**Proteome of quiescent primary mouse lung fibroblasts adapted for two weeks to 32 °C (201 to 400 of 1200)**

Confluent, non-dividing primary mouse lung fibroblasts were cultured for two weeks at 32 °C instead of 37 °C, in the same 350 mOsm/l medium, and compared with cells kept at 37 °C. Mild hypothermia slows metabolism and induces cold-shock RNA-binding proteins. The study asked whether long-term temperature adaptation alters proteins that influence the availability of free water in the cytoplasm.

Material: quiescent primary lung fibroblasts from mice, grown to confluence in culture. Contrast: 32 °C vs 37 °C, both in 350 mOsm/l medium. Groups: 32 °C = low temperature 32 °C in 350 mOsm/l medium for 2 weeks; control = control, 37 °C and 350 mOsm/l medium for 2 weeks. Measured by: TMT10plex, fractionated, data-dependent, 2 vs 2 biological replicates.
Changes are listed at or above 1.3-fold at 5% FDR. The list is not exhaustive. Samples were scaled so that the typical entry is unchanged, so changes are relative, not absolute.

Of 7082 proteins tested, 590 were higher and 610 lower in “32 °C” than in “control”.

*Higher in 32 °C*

| Gene name | Fold | Consistent replicates | q |
| --- | --- | --- | --- |
| Dtx3 | 1.7x | 2/2 | 0.005 |
| Ranbp6 | 1.7x | 2/2 | 0.007 |
| Rab38 | 1.7x | 2/2 | 0.02 |
| Tnc | 1.7x | 2/2 | 0.002 |
| Trim26 | 1.7x | 2/2 | 0.004 |
| Coq8b | 1.7x | 2/2 | 0.007 |
| Pyroxd2 | 1.7x | 2/2 | 0.005 |
| Plcl1 | 1.7x | 2/2 | 0.003 |
| Elp1 | 1.7x | 2/2 | 0.003 |
| Aebp1 | 1.7x | 2/2 | 0.003 |
| Tctn1 | 1.7x | 2/2 | 0.02 |
| COX2 | 1.7x | 2/2 | 0.01 |
| Fech | 1.7x | 2/2 | 0.002 |
| Scamp5 | 1.7x | 2/2 | 0.006 |
| Hgsnat | 1.7x | 2/2 | 0.05 |
| Plpp1 | 1.7x | 2/2 | 0.008 |
| Ppil3 | 1.7x | 2/2 | 0.002 |
| Ddx55 | 1.7x | 2/2 | 0.009 |
| Tubb2a | 1.7x | 2/2 | 0.002 |
| Cygb | 1.7x | 2/2 | 0.002 |
| Gde1 | 1.7x | 2/2 | 0.02 |
| Nfx1 | 1.7x | 2/2 | 0.02 |
| Fhl2 | 1.7x | 2/2 | 0.002 |
| Ndufa4 | 1.7x | 2/2 | 0.004 |
| Tbc1d2b | 1.7x | 2/2 | 0.002 |
| Snupn | 1.7x | 2/2 | 0.003 |
| Hmcn1 | 1.7x | 2/2 | 0.002 |
| Slco2a1 | 1.7x | 2/2 | 0.009 |
| Rab31 | 1.7x | 2/2 | 0.006 |
| C1qtnf7 | 1.7x | 2/2 | 0.02 |
| Nfxl1 | 1.7x | 2/2 | 0.006 |
| Polg | 1.7x | 2/2 | 0.005 |
| Siae | 1.7x | 2/2 | 0.005 |
| Efhd2 | 1.7x | 2/2 | 0.009 |
| Plgrkt | 1.7x | 2/2 | 0.002 |
| Jup | 1.7x | 2/2 | 0.002 |
| Kctd18 | 1.7x | 2/2 | 0.03 |
| S100a6 | 1.7x | 2/2 | 0.003 |
| Fbxw9 | 1.6x | 2/2 | 0.003 |
| Slc7a11 | 1.6x | 2/2 | 0.05 |
| Vps41 | 1.6x | 2/2 | 0.008 |
| Tbce | 1.6x | 2/2 | 0.03 |
| Lacc1 | 1.6x | 2/2 | 0.008 |
| Ahr | 1.6x | 2/2 | 0.005 |
| Ctsf | 1.6x | 2/2 | 0.002 |
| Nrg1 | 1.6x | 2/2 | 0.009 |
| Tprn | 1.6x | 2/2 | 0.01 |
| Vwa8 | 1.6x | 2/2 | 0.004 |
| Samd9l | 1.6x | 2/2 | 0.004 |
| H13 | 1.6x | 2/2 | 0.007 |
| Vnn1 | 1.6x | 2/2 | 0.008 |
| Keap1 | 1.6x | 2/2 | 0.01 |
| Slc1a5 | 1.6x | 2/2 | 0.008 |
| Abhd10 | 1.6x | 2/2 | 0.02 |
| Nos1ap | 1.6x | 2/2 | 0.01 |
| Atp8a1 | 1.6x | 2/2 | 0.03 |
| Serhl | 1.6x | 2/2 | 0.002 |
| Mtmr6 | 1.6x | 2/2 | 0.004 |
| Gpx8 | 1.6x | 2/2 | 0.01 |
| Fam210b | 1.6x | 2/2 | 0.04 |
| Vldlr | 1.6x | 2/2 | 0.003 |
| Fkbp8 | 1.6x | 2/2 | 0.005 |
| Ogfod3 | 1.6x | 2/2 | 0.05 |
| Smpdl3b | 1.6x | 2/2 | 0.009 |
| Rnf10 | 1.6x | 2/2 | 0.007 |
| Ca5b | 1.6x | 2/2 | 0.002 |
| Vps33a | 1.6x | 2/2 | 0.003 |
| Hycc1 | 1.6x | 2/2 | 0.008 |
| Upk1b | 1.6x | 2/2 | 0.009 |
| Scrn1 | 1.6x | 2/2 | 0.003 |
| Me3 | 1.6x | 2/2 | 0.008 |
| Fam3a | 1.6x | 2/2 | 0.03 |
| Ltbp4 | 1.6x | 2/2 | 0.003 |
| Lrrc58 | 1.6x | 2/2 | 0.008 |
| Samd4b | 1.6x | 2/2 | 0.003 |
| Dpy19l3 | 1.6x | 2/2 | 0.01 |
| Igdcc4 | 1.6x | 2/2 | 0.006 |
| Ift27 | 1.6x | 2/2 | 0.005 |
| Loxl1 | 1.6x | 2/2 | 0.005 |
| Ift70b/Ift70a1/Ift70a2 | 1.6x | 2/2 | 0.006 |
| Cox7c | 1.6x | 2/2 | 0.007 |
| Txndc11 | 1.6x | 2/2 | 0.007 |
| Abca3 | 1.6x | 2/2 | 0.02 |
| Appl2 | 1.6x | 2/2 | 0.009 |
| Evpl | 1.6x | 2/2 | 0.005 |
| Prnp | 1.6x | 2/2 | 0.005 |
| Mgp | 1.6x | 2/2 | 0.007 |
| Gtf3c4 | 1.6x | 2/2 | 0.02 |
| Arsk | 1.6x | 2/2 | 0.004 |
| R3hcc1 | 1.6x | 2/2 | 0.004 |
| Nenf | 1.6x | 2/2 | 0.003 |
| P3h3 | 1.6x | 2/2 | 0.004 |
| Ahnak | 1.6x | 2/2 | 0.003 |
| Gtf2h2 | 1.6x | 2/2 | 0.004 |
| Stat3 | 1.6x | 2/2 | 0.005 |
| Armcx2 | 1.6x | 2/2 | 0.007 |
| Ankrd50 | 1.6x | 2/2 | 0.005 |
| Mmp14 | 1.6x | 2/2 | 0.005 |
| Ift122 | 1.5x | 2/2 | 0.008 |
| Cx3cl1 | 1.5x | 2/2 | 0.04 |

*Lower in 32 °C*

| Gene name | Fold | Consistent replicates | q |
| --- | --- | --- | --- |
| Pvr | 1.8x | 2/2 | 0.002 |
| Col16a1 | 1.8x | 2/2 | 0.005 |
| Pon1 | 1.8x | 2/2 | 0.007 |
| Slx4 | 1.8x | 2/2 | 0.009 |
| Cthrc1 | 1.8x | 2/2 | 0.003 |
| Crim1 | 1.8x | 2/2 | 0.006 |
| Sc5d | 1.8x | 2/2 | 0.02 |
| Pcp4l1 | 1.7x | 2/2 | 0.04 |
| Aldob | 1.7x | 2/2 | 0.006 |
| Des | 1.7x | 2/2 | 0.002 |
| Metrnl | 1.7x | 2/2 | 0.04 |
| Cp | 1.7x | 2/2 | 0.003 |
| Oxnad1 | 1.7x | 2/2 | 0.002 |
| Tgoln1 | 1.7x | 2/2 | 0.02 |
| Mki67 | 1.7x | 2/2 | 0.003 |
| Ckm | 1.7x | 2/2 | 0.01 |
| Mfge8 | 1.7x | 2/2 | 0.002 |
| Prg4 | 1.7x | 2/2 | 0.005 |
| Adamts4 | 1.7x | 2/2 | 0.003 |
| Bag2 | 1.7x | 2/2 | 0.002 |
| Spats2l | 1.7x | 2/2 | 0.004 |
| Ftl1 | 1.7x | 2/2 | 0.005 |
| Rnpep | 1.7x | 2/2 | 0.002 |
| Thbd | 1.7x | 2/2 | 0.002 |
| Cnpy3 | 1.7x | 2/2 | 0.007 |
| Adamts14 | 1.7x | 2/2 | 0.006 |
| Phlda3 | 1.7x | 2/2 | 0.005 |
| Txnrd1 | 1.7x | 2/2 | 0.005 |
| Pmvk | 1.7x | 2/2 | 0.005 |
| Psmb8 | 1.7x | 2/2 | 0.006 |
| Sap30 | 1.7x | 2/2 | 0.009 |
| C3 | 1.7x | 2/2 | 0.003 |
| Bsg | 1.7x | 2/2 | 0.003 |
| Mgmt | 1.7x | 2/2 | 0.007 |
| Srf | 1.7x | 2/2 | 0.004 |
| Psap | 1.7x | 2/2 | 0.01 |
| Mafk | 1.7x | 2/2 | 0.004 |
| Nbr1 | 1.7x | 2/2 | 0.03 |
| Eno3 | 1.7x | 2/2 | 0.005 |
| Bst2 | 1.7x | 2/2 | 0.02 |
| Ezh2 | 1.7x | 2/2 | 0.03 |
| Phyh | 1.7x | 2/2 | 0.002 |
| Rpl26 | 1.6x | 2/2 | 0.006 |
| Arl3 | 1.6x | 2/2 | 0.009 |
| Omd | 1.6x | 2/2 | 0.02 |
| Anln | 1.6x | 2/2 | 0.005 |
| Pcdhgb2 | 1.6x | 2/2 | 0.005 |
| H2az2/H2az1 | 1.6x | 2/2 | 0.02 |
| Nqo2 | 1.6x | 2/2 | 0.01 |
| Aldh1l2 | 1.6x | 2/2 | 0.003 |
| Hmga1 | 1.6x | 2/2 | 0.005 |
| Cip2a | 1.6x | 2/2 | 0.007 |
| Ficd | 1.6x | 2/2 | 0.004 |
| N4bp1 | 1.6x | 2/2 | 0.007 |
| Nr1d1 | 1.6x | 2/2 | 0.02 |
| Flcn | 1.6x | 2/2 | 0.006 |
| Taf15 | 1.6x | 2/2 | 0.006 |
| Slc2a1 | 1.6x | 2/2 | 0.006 |
| Ngdn | 1.6x | 2/2 | 0.01 |
| Tacc3 | 1.6x | 2/2 | 0.009 |
| Gar1 | 1.6x | 2/2 | 0.002 |
| Hist1h2af/Hist1h2ap/Hist1h2ao/… | 1.6x | 2/2 | 0.005 |
| Tinagl1 | 1.6x | 2/2 | 0.003 |
| Dnajb2 | 1.6x | 2/2 | 0.004 |
| H2ax | 1.6x | 2/2 | 0.01 |
| Zdhhc20 | 1.6x | 2/2 | 0.004 |
| Yy1 | 1.6x | 2/2 | 0.008 |
| Dnajc3 | 1.6x | 2/2 | 0.005 |
| Smc2 | 1.6x | 2/2 | 0.005 |
| Echdc3 | 1.6x | 2/2 | 0.01 |
| Jund | 1.6x | 2/2 | 0.005 |
| Zpr1 | 1.6x | 2/2 | 0.004 |
| Arl6ip1 | 1.6x | 2/2 | 0.02 |
| Dnajc9 | 1.6x | 2/2 | 0.01 |
| Rpl24 | 1.6x | 2/2 | 0.04 |
| Apobr | 1.6x | 2/2 | 0.008 |
| Ampd3 | 1.6x | 2/2 | 0.004 |
| Nucb1 | 1.6x | 2/2 | 0.01 |
| Hspa4l | 1.6x | 2/2 | 0.006 |
| Lipe | 1.6x | 2/2 | 0.007 |
| Znf346 | 1.6x | 2/2 | 0.01 |
| Dhrs3 | 1.6x | 2/2 | 0.007 |
| Gm49510 | 1.6x | 2/2 | 0.02 |
| Sms | 1.6x | 2/2 | 0.006 |
| Sfr1 | 1.6x | 2/2 | 0.02 |
| Poc5 | 1.6x | 2/2 | 0.007 |
| Npnt | 1.6x | 2/2 | 0.005 |
| Mospd1 | 1.6x | 2/2 | 0.02 |
| Cdkn1a | 1.6x | 2/2 | 0.007 |
| Rpl28 | 1.6x | 2/2 | 0.04 |
| Pdxp | 1.6x | 2/2 | 0.009 |
| Dapk1 | 1.6x | 2/2 | 0.004 |
| Cfl2 | 1.6x | 2/2 | 0.007 |
| Pcolce2 | 1.6x | 2/2 | 0.02 |
| Impdh2 | 1.6x | 2/2 | 0.005 |
| Cdkn2c | 1.6x | 2/2 | 0.007 |
| Trim12c | 1.6x | 2/2 | 0.008 |
| H1-2 | 1.6x | 2/2 | 0.009 |
| Mapkbp1 | 1.6x | 2/2 | 0.04 |
| Ecm1 | 1.6x | 2/2 | 0.005 |